**Nsfl1c (NSFL1 cofactor p47), Rattus norvegicus [O35987]**

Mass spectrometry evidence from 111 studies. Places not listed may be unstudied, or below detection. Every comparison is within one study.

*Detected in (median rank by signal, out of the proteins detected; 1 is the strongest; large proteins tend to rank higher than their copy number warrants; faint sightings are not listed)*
• cultured neuronal cells | #230 of 6300 (1 study)
• spermatocytes | #190 of 4300 (1 study)
• spermatids | #190 of 4200 (1 study)
• heart primordium | #280 of 7200 (1 study)
• primitive heart tube | #310 of 7100 (1 study)
• visual cortex | #160 of 1900 (1 study)
• INS-1 cells | #280 of 5000 (1 study)
• oligodendrocyte precursor cells | #250 of 3400 (1 study)
• PC12 cells | #330 of 3600 (3 studies, 100 to 350)
• cortical neurons | #330 of 3300 (2 studies, 250 to 410)
• medial amygdala | #390 of 4500 (1 study)
• thymus | #370 of 3800 (1 study)
• cerebellum molecular layer | #480 of 5100 (1 study)
• cerebellar white matter | #470 of 4900 (1 study)
• RCS cells | #400 of 3400 (1 study)
• INS-1 832/13 cells | #390 of 3200 (1 study)
• nucleus accumbens | #540 of 5900 (2 studies, 440 to 650)
• trigeminal ganglion | #510 of 4800 (1 study)
• kidney tubules | #560 of 5900 (1 study)
• NR8383 macrophages | #280 of 1300 (1 study)
• astrocytes | #470 of 3700 (1 study)
• right atrium | #590 of 5700 (1 study)
• left atrium | #590 of 5600 (1 study)
• C6 cells | #290 of 1300 (1 study)
• Sertoli cells | #530 of 4400 (1 study)
• cardiac fibroblasts | #430 of 2800 (1 study)
• INS-1E cells | #660 of 6300 (2 studies, 250 to 1100)
• bone marrow mesenchymal stromal cells | #710 of 7300 (1 study)
• neurointermediate lobe of pituitary | #720 of 7400 (2 studies, 690 to 740)
• lateral septum | #530 of 3800 (1 study)
• cardiomyocytes | #510 of 3500 (4 studies, 420 to 670)
• left ventricle | #650 of 5400 (1 study)
• cerebrospinal fluid | #290 of 990 (1 study)
• prostate | #600 of 3900 (1 study)
• ependymal cells | #330 of 1100 (1 study)
• muscle | #370 of 1400 (1 study)
• neocortex | #560 of 3300 (1 study)
• heart ventricle | #460 of 2100 (1 study)
• testis | #570 of 3000 (4 studies, 350 to 840)
• glomerulus | #820 of 6200 (1 study)
• hippocampus | #690 of 4200 (10 studies, middle half 540 to 780)
• brain | #600 of 3000 (8 studies, middle half 530 to 800)
• spleen | #560 of 2600 (1 study)
• NR8383 cells | #680 of 3700 (2 studies, 310 to 1000)
• medial prefrontal cortex | #760 of 4500 (1 study)
• retina | #310 of 690 (1 study)
• right ventricle | #690 of 3200 (2 studies, 650 to 740)
• spinal cord | #940 of 5500 (4 studies, 840 to 1200)
• plantaris muscle | #440 of 1100 (1 study)
• bronchoalveolar lavage fluid | #440 of 1100 (1 study)
• kidney | #880 of 4000 (6 studies, 600 to 1400)
• heart left ventricle | #830 of 3300 (4 studies, 530 to 1100)
• lung | #1000 of 5100 (3 studies, 840 to 1100)
• submandibular gland | #1000 of 4700 (1 study)
• skeletal muscle | #750 of 2600 (2 studies, 590 to 920)
• liver | #900 of 3300 (13 studies, middle half 810 to 1200)
• cerebral cortex | #990 of 3900 (1 study)
• heart | #760 of 2100 (11 studies, middle half 580 to 800)
• frontal cortex | #1300 of 5800 (2 studies, 1100 to 1400)
• spinal dorsal horn | #710 of 1700 (1 study)
• atrial cardiomyocytes | #1200 of 4400 (1 study)
• ovary | #940 of 2400 (1 study)
• cardiomyocyte-neuron co-culture | #990 of 2500 (1 study)
• colon | #920 of 1800 (1 study)
• primary hepatocytes | #1200 of 2200 (1 study)
• R28 cells | #2700 of 4200 (1 study)

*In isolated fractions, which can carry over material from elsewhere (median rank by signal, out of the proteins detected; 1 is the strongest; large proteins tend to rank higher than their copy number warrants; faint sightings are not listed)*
• INS-1E cells, cytoplasm | #360 of 6800 (1 study)
• cultured neuronal cells, culture medium | #260 of 2900 (1 study)
• PC12 cells, culture medium | #200 of 1600 (2 studies, 170 to 230)
• prefrontal cortex, cytosol | #200 of 1200 (2 studies)
• prefrontal cortex, non-synaptic mitochondria | #250 of 960 (1 study)
• right ventricle, mitochondria | #500 of 2500 (1 study)
• prefrontal cortex, synaptosomes | #490 of 1800 (1 study)
• striatum, membranes | #600 of 2400 (1 study)
• hippocampus, synaptoneurosomes | #930 of 3800 (1 study)
• liver, microsomes | #1100 of 5400 (1 study)
• frontal cortex, synaptosomes | #1600 of 6700 (1 study)

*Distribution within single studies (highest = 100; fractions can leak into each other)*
• testis 100, skeletal muscle 62, kidney 50, lung 48
• fractions of INS-1E cells: cytoplasm 100, whole 24, membranes 4, nucleus 2

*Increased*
• 3 days of differentiation vs undifferentiated myoblasts [membrane-enriched fraction of rat L6 myoblast cell line differentiated into myotubes]: 1.4× (n=3)
• 7-day myotubes vs undifferentiated myoblasts [membrane-enriched fraction of rat L6 myoblast cell line differentiated into myotubes]: 2.1× (n=3)

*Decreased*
• morphine (10 mg/kg daily, 10 days) vs saline control [liver microsomal fraction of adult male Wistar rats]: 2.4× (n=3)

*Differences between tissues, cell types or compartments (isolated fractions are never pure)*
• outer fraction vs inner fraction [decellularized extracellular matrix from adult Sprague-Dawley rat adrenal cortex]: 1.7× lower (n=6)
• defect callus with scaffold vs contralateral bone, diabetic rats, 21 days [femoral bone tissue of rats]: 1.4× higher (n=4)
• cytoplasm vs total lysate [Rattus norvegicus INS-1E cells]: 3.2× higher (n=3)
• membrane fraction vs total lysate [Rattus norvegicus INS-1E cells]: 6.6× lower (n=3)
• nucleus vs total lysate [Rattus norvegicus INS-1E cells]: 11× lower (n=3)
• skeletal muscle vs liver, both fresh frozen [Rattus norvegicus]: 1.6× higher (n=4)
• testis vs liver, both fresh frozen [Rattus norvegicus]: 1.9× higher (n=4)
• testis vs kidney [Rattus norvegicus]: 2× higher (n=4)
• testis vs liver [Rattus norvegicus]: 1.7× higher (n=3)

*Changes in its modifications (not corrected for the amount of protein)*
• S176 phosphorylation (O35987): myocardial hypertrophy and fibrosis model vs control [rat cardiac cells in an in vitro model of myocardial hypertrophy and fibrosis]: 2.3× higher (n=3)